# CAVIN2 (Caveolae associated protein 2), Sus scrofa

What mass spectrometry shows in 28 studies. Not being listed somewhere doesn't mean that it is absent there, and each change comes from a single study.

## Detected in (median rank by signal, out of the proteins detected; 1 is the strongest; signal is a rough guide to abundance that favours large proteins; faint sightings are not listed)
lung — no. 55 of 2800 (2 studies, 44 to 66)
lung — no. 120 of 4200 (2 studies, 85 to 150)
lung lower lobe — no. 150 of 3200 (1 study)
right ventricle — no. 190 of 5000 (1 study)
breast — no. 130 of 2200 (1 study)
left ventricle — no. 200 of 5000 (1 study)
lung upper lobe — no. 170 of 2900 (1 study)
left atrium — no. 260 of 5200 (1 study)
airway leukocytes — no. 190 of 2400 (1 study)
right atrium — no. 370 of 5200 (1 study)
small intestine submucosa — no. 220 of 1300 (1 study)
heart left ventricle — no. 300 of 2400 (2 studies, 270 to 340)
blood plasma — no. 230 of 1000 (1 study)
heart — no. 280 of 1400 (1 study)
glomerulus — no. 290 of 1400 (1 study)
endometrium — no. 570 of 5100 (1 study)
pancreatic ductal organoids — no. 830 of 8300 (1 study)
longissimus dorsi muscle — no. 710 of 5100 (1 study)
heart — no. 530 of 2400 (1 study)
jejunum (Sus scrofa domesticus with Porcine epidemic diarrhea virus) — no. 450 of 1300 (1 study)
jejunum — no. 480 of 1300 (1 study)
skeletal muscle — no. 410 of 780 (1 study)
pancreas — no. 1200 of 6500 (2 studies, 1100 to 1400)
fermented sausage (Sus scrofa with Lactococcus lactis) — no. 690 of 1900 (1 study)
skeletal muscle — no. 1200 of 3000 (1 study)
vocal fold — no. 980 of 1600 (1 study)
artery — no. 1100 of 2100 (1 study)
granulosa cells — no. 1400 of 3100 (1 study)
kidney — no. 1400 of 3300 (1 study)
anterior pituitary cells — no. 2100 of 6400 (1 study)
liver — no. 2000 of 5600 (1 study)
cecum — no. 1800 of 3500 (1 study)

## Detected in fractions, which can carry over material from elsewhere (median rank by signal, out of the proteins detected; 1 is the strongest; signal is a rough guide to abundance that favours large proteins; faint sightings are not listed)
breast, decellularized extracellular matrix — no. 260 of 1300 (1 study)

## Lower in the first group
6 months vs 0 months old, large-body Lijiang pigs, in longissimus dorsi muscle of large-body Lijiang pigs: 2x (n=3)